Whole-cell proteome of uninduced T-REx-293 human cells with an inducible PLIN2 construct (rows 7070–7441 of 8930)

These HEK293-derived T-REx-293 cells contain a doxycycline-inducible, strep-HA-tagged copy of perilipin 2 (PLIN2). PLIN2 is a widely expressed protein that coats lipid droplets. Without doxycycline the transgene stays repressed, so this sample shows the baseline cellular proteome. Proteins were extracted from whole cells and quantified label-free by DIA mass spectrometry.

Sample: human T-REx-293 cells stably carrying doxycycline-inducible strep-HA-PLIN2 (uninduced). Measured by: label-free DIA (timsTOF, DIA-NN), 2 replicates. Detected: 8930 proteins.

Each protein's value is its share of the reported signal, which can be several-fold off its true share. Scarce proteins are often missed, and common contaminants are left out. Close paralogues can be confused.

SLC15A4 – Solute carrier family 15 member 4 [Q8N697]  11 ppm
ZFP1 – Zinc finger protein 1 homolog [Q6P2D0]  11 ppm
SIK2 – Serine/threonine-protein kinase SIK2 [Q9H0K1]  11 ppm
CNNM1 – Metal transporter CNNM1 [Q9NRU3]  11 ppm
TTL – Tubulin--tyrosine ligase [Q8NG68]  11 ppm
PABIR1 – PPP2R1A-PPP2R2A-interacting phosphatase regulator 1 [Q96E09]  11 ppm
TFPT – TCF3 fusion partner [P0C1Z6]  11 ppm
ZNF829 – Zinc finger protein 829 [Q3KNS6]  11 ppm
REV3L – DNA polymerase zeta catalytic subunit [O60673]  11 ppm
PEX12 – Peroxisome assembly protein 12 [O00623]  11 ppm
TAF1C – TATA box-binding protein-associated factor RNA polymerase I subunit C [Q15572]  11 ppm
KAZN – Kazrin [Q674X7]  11 ppm
FUT11 – GDP-fucose protein O-fucosyltransferase 4 [Q495W5]  11 ppm
KAT2A – Histone acetyltransferase KAT2A [Q92830]  11 ppm
KIF5A – Kinesin heavy chain isoform 5A [Q12840]  11 ppm
SAC3D1 – SAC3 domain-containing protein 1 [A6NKF1]  11 ppm
CMTR2 – Cap-specific mRNA (nucleoside-2'-O-)-methyltransferase 2 [Q8IYT2]  11 ppm
DECR2 – Peroxisomal 2,4-dienoyl-CoA reductase [(3E)-enoyl-CoA-producing] [Q9NUI1]  11 ppm
YY1AP1 – YY1-associated protein 1 [Q9H869]  11 ppm
TMT1B – Thiol S-methyltransferase TMT1B [Q6UX53]  11 ppm
IFT20 – Intraflagellar transport protein 20 homolog [Q8IY31]  11 ppm
ANTXR1 – Anthrax toxin receptor 1 [Q9H6X2]  11 ppm
CCDC28A – Coiled-coil domain-containing protein 28A [Q8IWP9]  11 ppm
AMMECR1L – AMMECR1-like protein [Q6DCA0]  11 ppm
PGAP1 – GPI inositol-deacylase [Q75T13]  11 ppm
RAB20 – Ras-related protein Rab-20 [Q9NX57]  11 ppm
CRELD1 – Protein disulfide isomerase CRELD1 [Q96HD1]  11 ppm
UST – Uronyl 2-sulfotransferase [Q9Y2C2]  11 ppm
DUSP14 – Dual specificity protein phosphatase 14 [O95147]  11 ppm
RASA3 – Ras GTPase-activating protein 3 [Q14644]  11 ppm
NDFIP1 – NEDD4 family-interacting protein 1 [Q9BT67]  11 ppm
GAS2L3 – GAS2-like protein 3 [Q86XJ1]  11 ppm
PAM – Peptidyl-glycine alpha-amidating monooxygenase [P19021]  11 ppm
MDFIC – MyoD family inhibitor domain-containing protein [Q9P1T7]  11 ppm
DPP8 – Dipeptidyl peptidase 8 [Q6V1X1]  11 ppm
PGPEP1 – Pyroglutamyl-peptidase 1 [Q9NXJ5]  11 ppm
HOXD3 – Homeobox protein Hox-D3 [P31249]  11 ppm
SNX29 – Sorting nexin-29 [Q8TEQ0]  11 ppm
CPEB4 – Cytoplasmic polyadenylation element-binding protein 4 [Q17RY0]  11 ppm
HABP4 – Intracellular hyaluronan-binding protein 4 [Q5JVS0]  11 ppm
SLX4 – Structure-specific endonuclease subunit SLX4 [Q8IY92]  11 ppm
NFATC1 – Nuclear factor of activated T-cells, cytoplasmic 1 [O95644]  11 ppm
GPC3 – Glypican-3 [P51654]  11 ppm
LYSMD1 – LysM and putative peptidoglycan-binding domain-containing protein 1 [Q96S90]  11 ppm
PGK2 – Phosphoglycerate kinase 2 [P07205]  11 ppm
MED13L – Mediator of RNA polymerase II transcription subunit 13-like [Q71F56]  11 ppm
FBXO44 – F-box only protein 44 [Q9H4M3]  11 ppm
MTMR4 – Phosphatidylinositol-3,5-bisphosphate 3-phosphatase MTMR4 [Q9NYA4]  11 ppm
GMEB2 – Glucocorticoid modulatory element-binding protein 2 [Q9UKD1]  11 ppm
MEIS2 – Homeobox protein Meis2 [O14770]  11 ppm
PARP9 – Protein mono-ADP-ribosyltransferase PARP9 [Q8IXQ6]  11 ppm
PROSER3 – Proline and serine-rich protein 3 [Q2NL68]  11 ppm
ZNF239 – Zinc finger protein 239 [Q16600]  11 ppm
BICD1 – Protein bicaudal D homolog 1 [Q96G01]  11 ppm
TLX1 – T-cell leukemia homeobox protein 1 [P31314]  11 ppm
LEPR – Leptin receptor [P48357]  11 ppm
NIPA1 – Magnesium transporter NIPA1 [Q7RTP0]  11 ppm
RNASEL – 2-5A-dependent ribonuclease [Q05823]  11 ppm
GEMIN7 – Gem-associated protein 7 [Q9H840]  11 ppm
PEDS1 – Plasmanylethanolamine desaturase 1 [A5PLL7]  11 ppm
GNPTG – N-acetylglucosamine-1-phosphotransferase subunit gamma [Q9UJJ9]  11 ppm
ERBB2 – Receptor tyrosine-protein kinase erbB-2 [P04626]  11 ppm
NTAN1 – Protein N-terminal asparagine amidohydrolase [Q96AB6]  11 ppm
DEPDC1 – DEP domain-containing protein 1A [Q5TB30]  11 ppm
OGFRL1 – Opioid growth factor receptor-like protein 1 [Q5TC84]  11 ppm
PCDH9 – Protocadherin-9 [Q9HC56]  11 ppm
ZNF184 – Zinc finger protein 184 [Q99676]  11 ppm
GID4 – Glucose-induced degradation protein 4 homolog [Q8IVV7]  11 ppm
MFSD6 – Major facilitator superfamily domain-containing protein 6 [Q6ZSS7]  11 ppm
KBTBD2 – Kelch repeat and BTB domain-containing protein 2 [Q8IY47]  11 ppm
PAQR3 – Progestin and adipoQ receptor family member 3 [Q6TCH7]  11 ppm
RGS19 – Regulator of G-protein signaling 19 [P49795]  11 ppm
UNC13B – Protein unc-13 homolog B [O14795]  11 ppm
C1orf50 – Uncharacterized protein C1orf50 [Q9BV19]  11 ppm
GFOD1 – Glucose-fructose oxidoreductase domain-containing protein 1 [Q9NXC2]  11 ppm
FLNC – Filamin-C [Q14315]  11 ppm, found in 1 of 2
ATP8A1 – Phospholipid-transporting ATPase IA [Q9Y2Q0]  11 ppm
UNC93B1 – Protein unc-93 homolog B1 [Q9H1C4]  11 ppm
TCF7L2 – Transcription factor 7-like 2 [Q9NQB0]  11 ppm
CHURC1 – Protein Churchill [Q8WUH1]  11 ppm
PTGR1 – Prostaglandin reductase 1 [Q14914]  11 ppm
ZNF503 – Zinc finger protein 503 [Q96F45]  11 ppm
IFT46 – Intraflagellar transport protein 46 homolog [Q9NQC8]  11 ppm
IRS2 – Insulin receptor substrate 2 [Q9Y4H2]  11 ppm
SENP2 – Sentrin-specific protease 2 [Q9HC62]  11 ppm
GDA – Guanine deaminase [Q9Y2T3]  11 ppm, found in 1 of 2
MEF2A/MEF2C/MEF2D – Myocyte-specific enhancer factor 2A [Q02078]  11 ppm
SRR – Serine racemase [Q9GZT4]  11 ppm
LIMCH1 – LIM and calponin homology domains-containing protein 1 [Q9UPQ0]  11 ppm
LHPP – Phospholysine phosphohistidine inorganic pyrophosphate phosphatase [Q9H008]  11 ppm
KIF18A – Kinesin-like protein KIF18A [Q8NI77]  11 ppm
CMIP – C-Maf-inducing protein [Q8IY22]  11 ppm
PGAP4 – GPI-N-acetylgalactosamine transferase PGAP4 [Q9BRR3]  11 ppm
AS3MT – Arsenite methyltransferase [Q9HBK9]  11 ppm
REXO1 – RNA exonuclease 1 homolog [Q8N1G1]  11 ppm
ZC3H3 – Zinc finger CCCH domain-containing protein 3 [Q8IXZ2]  11 ppm
SMCR8 – Guanine nucleotide exchange protein SMCR8 [Q8TEV9]  11 ppm
ZBTB44 – Zinc finger and BTB domain-containing protein 44 [Q8NCP5]  11 ppm
CRTC2 – CREB-regulated transcription coactivator 2 [Q53ET0]  11 ppm
SEL1L2 – Protein sel-1 homolog 2 [Q5TEA6]  11 ppm
SLC35B3 – Adenosine 3'-phospho 5'-phosphosulfate transporter 2 [Q9H1N7]  11 ppm
EVI5 – Ecotropic viral integration site 5 protein homolog [O60447]  11 ppm
GZF1 – GDNF-inducible zinc finger protein 1 [Q9H116]  11 ppm
ZNF226 – Zinc finger protein 226 [Q9NYT6]  11 ppm
DEPDC7 – DEP domain-containing protein 7 [Q96QD5]  11 ppm
ADARB1 – Double-stranded RNA-specific editase 1 [P78563]  11 ppm
IAH1 – Isoamyl acetate-hydrolyzing esterase 1 homolog [Q2TAA2]  11 ppm
SMYD4 – Protein-lysine N-methyltransferase SMYD4 [Q8IYR2]  11 ppm
PHLDB2 – Pleckstrin homology-like domain family B member 2 [Q86SQ0]  11 ppm
SPTB – Spectrin beta chain, erythrocytic [P11277]  11 ppm
CHD6 – Chromodomain-helicase-DNA-binding protein 6 [Q8TD26]  11 ppm
FOXE1 – Forkhead box protein E1 [O00358]  11 ppm
RBMS2 – RNA-binding motif, single-stranded-interacting protein 2 [Q15434]  11 ppm
TLK1 – Serine/threonine-protein kinase tousled-like 1 [Q9UKI8]  11 ppm
RWDD2A – RWD domain-containing protein 2A [Q9UIY3]  11 ppm
ZFYVE9 – Zinc finger FYVE domain-containing protein 9 [O95405]  11 ppm
NABP2 – SOSS complex subunit B1 [Q9BQ15]  11 ppm
TTC8 – Tetratricopeptide repeat protein 8 [Q8TAM2]  11 ppm
PPL – Periplakin [O60437]  11 ppm
AXL – Tyrosine-protein kinase receptor UFO [P30530]  11 ppm
MEF2C – Myocyte-specific enhancer factor 2C [Q06413]  11 ppm
GRIP1 – Glutamate receptor-interacting protein 1 [Q9Y3R0]  11 ppm
C15orf39 – Uncharacterized protein C15orf39 [Q6ZRI6]  11 ppm
IFT43 – Intraflagellar transport protein 43 homolog [Q96FT9]  11 ppm
PLEKHG2 – Pleckstrin homology domain-containing family G member 2 [Q9H7P9]  11 ppm
NFATC3 – Nuclear factor of activated T-cells, cytoplasmic 3 [Q12968]  11 ppm
CD99L2 – CD99 antigen-like protein 2 [Q8TCZ2]  11 ppm
ACAD8 – Isobutyryl-CoA dehydrogenase, mitochondrial [Q9UKU7]  11 ppm
NDUFAF6 – NADH dehydrogenase (ubiquinone) complex I, assembly factor 6 [Q330K2]  11 ppm
EML3 – Echinoderm microtubule-associated protein-like 3 [Q32P44]  11 ppm
KIAA0753 – Protein moonraker [Q2KHM9]  11 ppm
TSPAN15 – Tetraspanin-15 [O95858]  11 ppm
R3HCC1L – Coiled-coil domain-containing protein R3HCC1L [Q7Z5L2]  11 ppm
CRYL1 – Lambda-crystallin homolog [Q9Y2S2]  11 ppm
MTIF3 – Translation initiation factor IF-3, mitochondrial [Q9H2K0]  11 ppm
CHST3 – Carbohydrate sulfotransferase 3 [Q7LGC8]  11 ppm
SIVA1 – Apoptosis regulatory protein Siva [O15304]  11 ppm
HYCC2 – Hyccin 2 [Q8IXS8]  11 ppm
ZNF8 – Zinc finger protein 8 [P17098]  11 ppm
MCF2L – Guanine nucleotide exchange factor DBS [O15068]  11 ppm
CRACD – Capping protein-inhibiting regulator of actin dynamics [Q6ZU35]  11 ppm
SNX7 – Sorting nexin-7 [Q9UNH6]  11 ppm
PGBD5 – PiggyBac transposable element-derived protein 5 [Q8N414]  11 ppm
SNRNP48 – U11/U12 small nuclear ribonucleoprotein 48 kDa protein [Q6IEG0]  11 ppm
TUB – Tubby protein homolog [P50607]  11 ppm
FOXJ2 – Forkhead box protein J2 [Q9P0K8]  11 ppm
DCBLD2 – Discoidin, CUB and LCCL domain-containing protein 2 [Q96PD2]  11 ppm
AMPH – Amphiphysin [P49418]  11 ppm
BCL2L1 – Bcl-2-like protein 1 [Q07817]  11 ppm
ZDBF2 – DBF4-type zinc finger-containing protein 2 [Q9HCK1]  11 ppm
USP42 – Ubiquitin carboxyl-terminal hydrolase 42 [Q9H9J4]  11 ppm
MED11 – Mediator of RNA polymerase II transcription subunit 11 [Q9P086]  11 ppm
SH3BP5 – SH3 domain-binding protein 5 [O60239]  11 ppm
FAAP100 – Fanconi anemia core complex-associated protein 100 [Q0VG06]  11 ppm
AIG1 – Androgen-induced gene 1 protein [Q9NVV5]  11 ppm
STRADA – STE20-related kinase adapter protein alpha [Q7RTN6]  11 ppm
MRFAP1L2 – MORF4 family associated protein 1 like 2 [B2RBV5]  11 ppm
ATG12 – Ubiquitin-like protein ATG12 [O94817]  11 ppm
AP4M1 – AP-4 complex subunit mu-1 [O00189]  11 ppm
UNC5B – Netrin receptor UNC5B [Q8IZJ1]  11 ppm
WASH3P/WASH2P – Putative WAS protein family homolog 3 [C4AMC7]  11 ppm
ASAP1 – Arf-GAP with SH3 domain, ANK repeat and PH domain-containing protein 1 [Q9ULH1]  11 ppm
FAM193A – Protein FAM193A [P78312]  11 ppm
NCKAP5 – Nck-associated protein 5 [O14513]  11 ppm
CABIN1 – Calcineurin-binding protein cabin-1 [Q9Y6J0]  11 ppm
C2orf76 – UPF0538 protein C2orf76 [Q3KRA6]  11 ppm
SETD1B – Histone-lysine N-methyltransferase SETD1B [Q9UPS6]  11 ppm
MTBP – Mdm2-binding protein [Q96DY7]  11 ppm
HOXB8/HOXC8 – Homeobox protein Hox-B8 [P17481]  11 ppm
MIER3 – Mesoderm induction early response protein 3 [Q7Z3K6]  11 ppm
METTL8 – tRNA N(3)-cytidine methyltransferase METTL8, mitochondrial [Q9H825]  11 ppm
RUNDC1 – RUN domain-containing protein 1 [Q96C34]  11 ppm
NET1 – Neuroepithelial cell-transforming gene 1 protein [Q7Z628]  11 ppm
ING3 – Inhibitor of growth protein 3 [Q9NXR8]  11 ppm
TMEM39B – Transmembrane protein 39B [Q9GZU3]  11 ppm
ABHD13 – Protein ABHD13 [Q7L211]  11 ppm
SMUG1 – Single-strand selective monofunctional uracil DNA glycosylase [Q53HV7]  11 ppm
AVEN – Cell death regulator Aven [Q9NQS1]  11 ppm
THAP4 – Peroxynitrite isomerase THAP4 [Q8WY91]  11 ppm
R3HDM1 – R3H domain-containing protein 1 [Q15032]  11 ppm
MSL2 – E3 ubiquitin-protein ligase MSL2 [Q9HCI7]  11 ppm
MEA1 – Male-enhanced antigen 1 [Q16626]  11 ppm
PTCD2 – Pentatricopeptide repeat-containing protein 2, mitochondrial [Q8WV60]  11 ppm
SLC43A2 – Large neutral amino acids transporter small subunit 4 [Q8N370]  11 ppm
MIIP – Migration and invasion-inhibitory protein [Q5JXC2]  10 ppm
SGPP1 – Sphingosine-1-phosphate phosphatase 1 [Q9BX95]  10 ppm
UBXN10 – UBX domain-containing protein 10 [Q96LJ8]  10 ppm
AGAP1 – Arf-GAP with GTPase, ANK repeat and PH domain-containing protein 1 [Q9UPQ3]  10 ppm
CISD3 – CDGSH iron-sulfur domain-containing protein 3, mitochondrial [P0C7P0]  10 ppm
CA13 – Carbonic anhydrase 13 [Q8N1Q1]  10 ppm
NLRP2 – NACHT, LRR and PYD domains-containing protein 2 [Q9NX02]  10 ppm
ZNF146 – Zinc finger protein OZF [Q15072]  10 ppm
MAP3K1 – Mitogen-activated protein kinase kinase kinase 1 [Q13233]  10 ppm
CDK10 – Cyclin-dependent kinase 10 [Q15131]  10 ppm
MYH7 – Myosin-7 [P12883]  10 ppm
MAP2K5 – Dual specificity mitogen-activated protein kinase kinase 5 [Q13163]  10 ppm
CCNQ – Cyclin-Q [Q8N1B3]  10 ppm
ZBTB7A – Zinc finger and BTB domain-containing protein 7A [O95365]  10 ppm
TP53I3 – Quinone oxidoreductase PIG3 [Q53FA7]  10 ppm
ZHX1 – Zinc fingers and homeoboxes protein 1 [Q9UKY1]  10 ppm
PCDH1 – Protocadherin-1 [Q08174]  10 ppm
FBRSL1 – Fibrosin-1-like protein [Q9HCM7]  10 ppm
TYW5 – tRNA wybutosine-synthesizing protein 5 [A2RUC4]  10 ppm
TMEM35B – Transmembrane protein 35B [Q8NCS4]  10 ppm
TTC3 – E3 ubiquitin-protein ligase TTC3 [P53804]  10 ppm
QPCT – Glutaminyl-peptide cyclotransferase [Q16769]  10 ppm
TAB3 – TGF-beta-activated kinase 1 and MAP3K7-binding protein 3 [Q8N5C8]  10 ppm
TSC22D1 – TSC22 domain family protein 1 [Q15714]  10 ppm
PPP1R13B – Apoptosis-stimulating of p53 protein 1 [Q96KQ4]  10 ppm
SLC37A3 – Sugar phosphate exchanger 3 [Q8NCC5]  10 ppm
MFHAS1 – Malignant fibrous histiocytoma-amplified sequence 1 [Q9Y4C4]  10 ppm
CYP2J2 – Cytochrome P450 2J2 [P51589]  10 ppm
HCLS1 – Hematopoietic lineage cell-specific protein [P14317]  10 ppm, found in 1 of 2
ORAI1 – Calcium release-activated calcium channel protein 1 [Q96D31]  10 ppm
ITGA3 – Integrin alpha-3 [P26006]  10 ppm
SCAI – Protein SCAI [Q8N9R8]  10 ppm
ADIPOR2 – Adiponectin receptor protein 2 [Q86V24]  10 ppm
TMCO6 – Transmembrane and coiled-coil domain-containing protein 6 [Q96DC7]  10 ppm
CYTH1 – Cytohesin-1 [Q15438]  10 ppm
PTX3 – Pentraxin-related protein PTX3 [P26022]  10 ppm
LIAT1 – Protein LIAT1 [Q6ZQX7]  10 ppm
MAST2 – Microtubule-associated serine/threonine-protein kinase 2 [Q6P0Q8]  10 ppm
GPC1 – Glypican-1 [P35052]  10 ppm
TMOD1 – Tropomodulin-1 [P28289]  10 ppm
CLEC16A – Protein CLEC16A [Q2KHT3]  10 ppm
POT1 – Protection of telomeres protein 1 [Q9NUX5]  10 ppm
METTL26 – Methyltransferase-like 26 [Q96S19]  10 ppm
ITGB5 – Integrin beta-5 [P18084]  10 ppm
PARP14 – Protein mono-ADP-ribosyltransferase PARP14 [Q460N5]  10 ppm
CIB1 – Calcium and integrin-binding protein 1 [Q99828]  10 ppm
FKBPL – FK506-binding protein-like [Q9UIM3]  10 ppm
UPP1 – Uridine phosphorylase 1 [Q16831]  10 ppm
DNAJC25 – DnaJ homolog subfamily C member 25 [Q9H1X3]  10 ppm
MIS18BP1 – Mis18-binding protein 1 [Q6P0N0]  10 ppm
UBE3D – E3 ubiquitin-protein ligase E3D [Q7Z6J8]  10 ppm
LMTK2 – Serine/threonine-protein kinase LMTK2 [Q8IWU2]  10 ppm
SFMBT2 – Scm-like with four MBT domains protein 2 [Q5VUG0]  10 ppm
OCC1 – Overexpressed in colon carcinoma 1 protein [Q8TAD7]  10 ppm
PHYH – Phytanoyl-CoA dioxygenase, peroxisomal [O14832]  10 ppm
MUS81 – Structure-specific endonuclease subunit MUS81 [Q96NY9]  10 ppm
CEP128 – Centrosomal protein of 128 kDa [Q6ZU80]  10 ppm
ZFP82 – Zinc finger protein 82 homolog [Q8N141]  10 ppm
GLCCI1 – Glucocorticoid-induced transcript 1 protein [Q86VQ1]  10 ppm
DYRK2 – Dual specificity tyrosine-phosphorylation-regulated kinase 2 [Q92630]  10 ppm
TTC12 – Tetratricopeptide repeat protein 12 [Q9H892]  10 ppm
AMN1 – Protein AMN1 homolog [Q8IY45]  10 ppm
ZNF646 – Zinc finger protein 646 [O15015]  10 ppm
ARHGAP42 – Rho GTPase-activating protein 42 [A6NI28]  10 ppm
PROSER1 – Proline and serine-rich protein 1 [Q86XN7]  10 ppm
BTBD1 – BTB/POZ domain-containing protein 1 [Q9H0C5]  10 ppm
PEX2 – Peroxisome biogenesis factor 2 [P28328]  10 ppm
SENP5 – Sentrin-specific protease 5 [Q96HI0]  10 ppm
NEBL – Nebulette [O76041]  10 ppm
TBCEL – Tubulin-specific chaperone cofactor E-like protein [Q5QJ74]  10 ppm
SPPL3 – Signal peptide peptidase-like 3 [Q8TCT6]  10 ppm
TBL1X – F-box-like/WD repeat-containing protein TBL1X [O60907]  10 ppm
ZNF639 – Zinc finger protein 639 [Q9UID6]  10 ppm
ABCC5 – ATP-binding cassette sub-family C member 5 [O15440]  10 ppm
ATN1 – Atrophin-1 [P54259]  10 ppm
DVL3 – Segment polarity protein dishevelled homolog DVL-3 [Q92997]  10 ppm
LARP6 – La-related protein 6 [Q9BRS8]  10 ppm
FCGRT – IgG receptor FcRn large subunit p51 [P55899]  10 ppm
FOXM1 – Forkhead box protein M1 [Q08050]  10 ppm
EVL – Ena/VASP-like protein [Q9UI08]  10 ppm
PITPNC1 – Cytoplasmic phosphatidylinositol transfer protein 1 [Q9UKF7]  10 ppm
CYHR1 – Cysteine and histidine-rich protein 1 [Q6ZMK1]  10 ppm
IFT122 – Intraflagellar transport protein 122 homolog [Q9HBG6]  10 ppm
PTAR1 – Protein prenyltransferase alpha subunit repeat-containing protein 1 [Q7Z6K3]  10 ppm
RGS7 – Regulator of G-protein signaling 7 [P49802]  10 ppm
DTWD1 – tRNA-uridine aminocarboxypropyltransferase 1 [Q8N5C7]  10 ppm
TBC1D22B – TBC1 domain family member 22B [Q9NU19]  10 ppm
ZFP90 – Zinc finger protein 90 homolog [Q8TF47]  10 ppm
SAV1 – Protein salvador homolog 1 [Q9H4B6]  10 ppm
HERPUD1 – Homocysteine-responsive endoplasmic reticulum-resident ubiquitin-like domain member 1 protein [Q15011]  10 ppm
TERF1 – Telomeric repeat-binding factor 1 [P54274]  10 ppm
TTC9 – Tetratricopeptide repeat protein 9A [Q92623]  10 ppm
HOXB6 – Homeobox protein Hox-B6 [P17509]  10 ppm
RETREG1 – Reticulophagy regulator 1 [Q9H6L5]  10 ppm
TOMM40L – Mitochondrial import receptor subunit TOM40B [Q969M1]  10 ppm
TBX3 – T-box transcription factor TBX3 [O15119]  10 ppm
SLC25A39 – Mitochondrial glutathione transporter SLC25A39 [Q9BZJ4]  10 ppm
ZBTB48 – Zinc finger and BTB domain-containing protein 48 [P10074]  10 ppm
TMEM120A – Transmembrane protein 120A [Q9BXJ8]  10 ppm
ALKBH7 – Alpha-ketoglutarate-dependent dioxygenase alkB homolog 7, mitochondrial [Q9BT30]  10 ppm
TM7SF2 – Delta(14)-sterol reductase TM7SF2 [O76062]  10 ppm
NBPF19/NBPF9/NBPF12 – NBPF family member NBPF19 [A0A087WUL8]  10 ppm
ZMYND11 – Zinc finger MYND domain-containing protein 11 [Q15326]  10 ppm
HSPA12B – Heat shock 70 kDa protein 12B [Q96MM6]  10 ppm
KBTBD8 – Kelch repeat and BTB domain-containing protein 8 [Q8NFY9]  10 ppm
CERCAM – Inactive glycosyltransferase 25 family member 3 [Q5T4B2]  10 ppm
SREBF1 – Sterol regulatory element-binding protein 1 [P36956]  10 ppm
KBTBD4 – Kelch repeat and BTB domain-containing protein 4 [Q9NVX7]  10 ppm
NEIL2 – Endonuclease 8-like 2 [Q969S2]  10 ppm
FOXD2 – Forkhead box protein D2 [O60548]  10 ppm
EXT1 – Exostosin-1 [Q16394]  10 ppm
CA5B – Carbonic anhydrase 5B, mitochondrial [Q9Y2D0]  10 ppm
MCFD2 – Multiple coagulation factor deficiency protein 2 [Q8NI22]  10 ppm, found in 1 of 2
MLXIP – MLX-interacting protein [Q9HAP2]  10 ppm
PRR14L – Protein PRR14L [Q5THK1]  10 ppm
ZSCAN21 – Zinc finger and SCAN domain-containing protein 21 [Q9Y5A6]  10 ppm
AKAP10 – A-kinase anchor protein 10, mitochondrial [O43572]  10 ppm
GMCL1 – Germ cell-less protein-like 1 [Q96IK5]  10 ppm
PIP5K1C – Phosphatidylinositol 4-phosphate 5-kinase type-1 gamma [O60331]  10 ppm
RASSF5 – Ras association domain-containing protein 5 [Q8WWW0]  10 ppm
MYO5C – Unconventional myosin-Vc [Q9NQX4]  10 ppm
ULK1 – Serine/threonine-protein kinase ULK1 [O75385]  10 ppm
KDELR3 – ER lumen protein-retaining receptor 3 [O43731]  10 ppm
HOMEZ – Homeobox and leucine zipper protein Homez [Q8IX15]  10 ppm
LEF1 – Lymphoid enhancer-binding factor 1 [Q9UJU2]  9.9 ppm
ING1 – Inhibitor of growth protein 1 [Q9UK53]  9.9 ppm
SNAPC2 – snRNA-activating protein complex subunit 2 [Q13487]  9.9 ppm
CCDC92 – Coiled-coil domain-containing protein 92 [Q53HC0]  9.9 ppm
ZRANB3 – DNA annealing helicase and endonuclease ZRANB3 [Q5FWF4]  9.9 ppm
PECR – Peroxisomal trans-2-enoyl-CoA reductase [Q9BY49]  9.9 ppm
TICRR – Treslin [Q7Z2Z1]  9.9 ppm
INTS6L/INTS6 – Integrator complex subunit 6-like [Q5JSJ4]  9.9 ppm
TMEM231 – Transmembrane protein 231 [Q9H6L2]  9.9 ppm
SLC25A46 – Mitochondrial outer membrane protein SLC25A46 [Q96AG3]  9.9 ppm
GATAD1 – GATA zinc finger domain-containing protein 1 [Q8WUU5]  9.9 ppm
TMBIM1 – Protein lifeguard 3 [Q969X1]  9.9 ppm
JAG2 – Protein jagged-2 [Q9Y219]  9.9 ppm
MARF1 – Meiosis regulator and mRNA stability factor 1 [Q9Y4F3]  9.9 ppm
C4A – Complement C4-A [P0C0L4]  9.9 ppm
SLC2A8 – Solute carrier family 2, facilitated glucose transporter member 8 [Q9NY64]  9.9 ppm
MICAL2 – [F-actin]-monooxygenase MICAL2 [O94851]  9.9 ppm
PRKCB – Protein kinase C beta type [P05771]  9.9 ppm
ABITRAM – Protein Abitram [Q9NX38]  9.9 ppm
KCTD18 – BTB/POZ domain-containing protein KCTD18 [Q6PI47]  9.9 ppm
INO80E – INO80 complex subunit E [Q8NBZ0]  9.8 ppm
EPHX2 – Bifunctional epoxide hydrolase 2 [P34913]  9.8 ppm
ZDHHC17 – Palmitoyltransferase ZDHHC17 [Q8IUH5]  9.8 ppm
LIX1L – LIX1-like protein [Q8IVB5]  9.8 ppm
RIMKLB – Beta-citrylglutamate synthase B [Q9ULI2]  9.8 ppm
DSTYK – Dual serine/threonine and tyrosine protein kinase [Q6XUX3]  9.8 ppm
LRIG1 – Leucine-rich repeats and immunoglobulin-like domains protein 1 [Q96JA1]  9.8 ppm
SPICE1 – Spindle and centriole-associated protein 1 [Q8N0Z3]  9.8 ppm
WEE1 – Wee1-like protein kinase [P30291]  9.8 ppm
ELL2 – RNA polymerase II elongation factor ELL2 [O00472]  9.8 ppm
NCKAP5L – Nck-associated protein 5-like [Q9HCH0]  9.8 ppm
MND1 – Meiotic nuclear division protein 1 homolog [Q9BWT6]  9.8 ppm
TGIF1/TGIF2 – Homeobox protein TGIF1 [Q15583]  9.8 ppm
FZD6 – Frizzled-6 [O60353]  9.8 ppm
ZMAT5 – Zinc finger matrin-type protein 5 [Q9UDW3]  9.8 ppm
DCUN1D3 – DCN1-like protein 3 [Q8IWE4]  9.8 ppm
MBD4 – Methyl-CpG-binding domain protein 4 [O95243]  9.8 ppm
GMFG – Glia maturation factor gamma [O60234]  9.8 ppm, found in 1 of 2
CGAS – Cyclic GMP-AMP synthase [Q8N884]  9.8 ppm, found in 1 of 2
TEX2 – Testis-expressed protein 2 [Q8IWB9]  9.8 ppm
H1-6 – Histone H1t [P22492]  9.8 ppm
B9D2 – B9 domain-containing protein 2 [Q9BPU9]  9.8 ppm
CASZ1 – Zinc finger protein castor homolog 1 [Q86V15]  9.8 ppm
AMACR – Alpha-methylacyl-CoA racemase [Q9UHK6]  9.8 ppm
CASP8AP2 – CASP8-associated protein 2 [Q9UKL3]  9.7 ppm
GPX7 – Glutathione peroxidase 7 [Q96SL4]  9.7 ppm
PCNX3 – Pecanex-like protein 3 [Q9H6A9]  9.7 ppm
ATXN7 – Ataxin-7 [O15265]  9.7 ppm
RUSC2 – AP-4 complex accessory subunit RUSC2 [Q8N2Y8]  9.7 ppm
ADCK1 – AarF domain-containing protein kinase 1 [Q86TW2]  9.7 ppm
BCL7A – B-cell CLL/lymphoma 7 protein family member A [Q4VC05]  9.7 ppm
SNX25 – Sorting nexin-25 [Q9H3E2]  9.7 ppm
UXS1 – UDP-glucuronic acid decarboxylase 1 [Q8NBZ7]  9.7 ppm
MED12L/MED12 – Mediator of RNA polymerase II transcription subunit 12-like protein [Q86YW9]  9.7 ppm
ADGRG6 – Adhesion G-protein coupled receptor G6 [Q86SQ4]  9.7 ppm
APOBEC3F – DNA dC->dU-editing enzyme APOBEC-3F [Q8IUX4]  9.7 ppm
UBE3B – Ubiquitin-protein ligase E3B [Q7Z3V4]  9.7 ppm
KMT2C – Histone-lysine N-methyltransferase 2C [Q8NEZ4]  9.7 ppm
GPC6 – Glypican-6 [Q9Y625]  9.7 ppm
NIPA2 – Magnesium transporter NIPA2 [Q8N8Q9]  9.7 ppm
PCTP – Phosphatidylcholine transfer protein [Q9UKL6]  9.7 ppm
B4GALT4 – Beta-1,4-galactosyltransferase 4 [O60513]  9.7 ppm
CAMKV – CaM kinase-like vesicle-associated protein [Q8NCB2]  9.6 ppm
CLIP2 – CAP-Gly domain-containing linker protein 2 [Q9UDT6]  9.6 ppm